SORBS1 Sorbin and SH3 domain containing 1, Felis catus

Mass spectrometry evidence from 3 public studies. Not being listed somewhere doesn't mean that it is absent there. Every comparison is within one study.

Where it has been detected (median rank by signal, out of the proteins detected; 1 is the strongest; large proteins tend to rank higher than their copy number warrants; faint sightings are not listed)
adipose tissue: no. 82 of 350 (1 study)
connective tissue: no. 330 of 1800 (1 study)
heart: no. 220 of 530 (1 study)
skeletal muscle: no. 490 of 2100 (1 study)
renal medulla: no. 1600 of 2400 (1 study)